**TG 16:0_17:0_18:1**

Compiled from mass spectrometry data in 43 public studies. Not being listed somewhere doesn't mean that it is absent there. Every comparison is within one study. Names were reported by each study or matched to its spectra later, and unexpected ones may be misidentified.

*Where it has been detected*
- liver (Mus musculus); 5 studies
- blood plasma (Mus musculus); 3 studies
- blood plasma (Homo sapiens); 2 studies
- left ventricle (Homo sapiens); 2 studies
- MIA PaCa-2 cells (Homo sapiens); 2 studies
- ear skin (Mus musculus); 2 studies
- heart (Mus musculus); 2 studies
- blood serum (Mus musculus); 2 studies
- basal ganglia (Mus musculus); 2 studies
- cerebellum (Mus musculus); 2 studies
- cerebral cortex (Mus musculus); 2 studies
- hippocampus (Mus musculus); 2 studies
- hypothalamus (Mus musculus); 2 studies
- medulla (Mus musculus); 2 studies
- midbrain (Mus musculus); 2 studies
- olfactory bulb (Mus musculus); 2 studies
- pons (Mus musculus); 2 studies
- thalamus (Mus musculus); 2 studies
- right ventricle (Ovis aries); 2 studies
- Angus cells (Canis lupus familiaris); 1 study
- Bliley cells (Canis lupus familiaris); 1 study
- C2 cells (Canis lupus familiaris); 1 study
- CML10C2 cells (Canis lupus familiaris); 1 study
- CML6M cells (Canis lupus familiaris); 1 study
- CMT12 cells (Canis lupus familiaris); 1 study
- CMT27 cells (Canis lupus familiaris); 1 study
- D17 cells (Canis lupus familiaris); 1 study
- Den-HSA cells (Canis lupus familiaris); 1 study
- Jones cells (Canis lupus familiaris); 1 study
- Kinsey cells (Canis lupus familiaris); 1 study
- Moresco cells (Canis lupus familiaris); 1 study
- OSA8 cells (Canis lupus familiaris); 1 study
- Tyler1 cells (Canis lupus familiaris); 1 study
- Yamane cells (Canis lupus familiaris); 1 study
- skeletal muscle (Danio rerio); 1 study
- head (Drosophila melanogaster); 1 study
- whole body (Haemonchus contortus); 1 study
- HEK293 cells (Homo sapiens); 1 study
- dried blood spots (Homo sapiens); 1 study
- blood serum (Homo sapiens); 1 study
- bone (Homo sapiens); 1 study
- superior frontal grey matter (Homo sapiens); 1 study
- superior frontal white matter (Homo sapiens); 1 study
- superior parietal grey matter (Homo sapiens); 1 study
- superior parietal white matter (Homo sapiens); 1 study
- HCT116 spheroids (Homo sapiens); 1 study
- HT-29 spheroids (Homo sapiens); 1 study
- PANC-1 cells (Homo sapiens); 1 study
- blood (Homo sapiens); 1 study
- feces (Homo sapiens); 1 study
- Hep3B cells (Homo sapiens); 1 study
- dorsolateral prefrontal cortex (Homo sapiens); 1 study
- white adipose tissue (Homo sapiens); 1 study
- adrenal gland (Mus musculus); 1 study
- brown adipose tissue (Mus musculus); 1 study
- eye (Mus musculus); 1 study
- kidney (Mus musculus); 1 study
- skeletal muscle (Mus musculus); 1 study
- small intestine (Mus musculus); 1 study
- testis (Mus musculus); 1 study
- white adipose tissue (Mus musculus); 1 study
- adipose tissue (Mus musculus); 1 study
- inguinal adipose tissue (Mus musculus); 1 study
- perigonadal adipose tissue (Mus musculus); 1 study
- lung (Mus musculus); 1 study
- liver tumor (Mus musculus); 1 study
- CD8+ T cells (Mus musculus); 1 study
- mPDAC1 cells (Mus musculus); 1 study
- pancreatic tumor cancer cells (Mus musculus); 1 study
- pancreatic cancer cells (Mus musculus); 1 study
- bone marrow-derived macrophages (Mus musculus); 1 study
- perigonadal white adipose tissue (Mus musculus); 1 study
- brain (Mus musculus); 1 study

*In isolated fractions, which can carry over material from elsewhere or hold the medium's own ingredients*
- endothelial cells, extracellular vesicles (Mus musculus); 1 study
- skeletal muscle, mitochondria (Mus musculus); 1 study
- blood plasma, lipoprotein fractions (Mus musculus); 1 study

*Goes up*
- diabetes vs non-diabetic controls, in serum from older men: 2.8x (n=5)
- LPS plus IFNγ vs untreated, in bone marrow-derived macrophages from mice: 13x (n=4)
- diabetes vs non-diabetic controls, in dried blood spots from older men: 3.7x (n=5)
- hepatocyte-specific Fitm2 knockout vs floxed control, in liver of chow-fed mice: 1.8x (n=5)

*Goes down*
- Spade vs wild type at 10 weeks, in ear skin of mice at 10 weeks of age: 2.7x (n=3)
- Fads2 knockout vs wild type, in liver of 8-10 week old male C57BL/6J mice: 1.8x (n=3)
- lipid-depleted vs lipid-replete serum, in RPMI, in KrasG12D; Trp53-null mouse pancreatic ductal adenocarcinoma cells (mPDAC1) cultured in RPMI-1640: 5.4x (n=3)
- lipid-depleted vs lipid-replete serum, in TIFM, in KrasG12D; Trp53-null mouse pancreatic ductal adenocarcinoma cells (mPDAC1) cultured in TIFM: 3.6x (n=3)
- lipid-depleted vs lipid-replete serum, in TIFM + arginine, in KrasG12D; Trp53-null mouse pancreatic ductal adenocarcinoma cells (mPDAC1) cultured in TIFM supplemented with 1.149 mM arginine: 2.3x (n=3)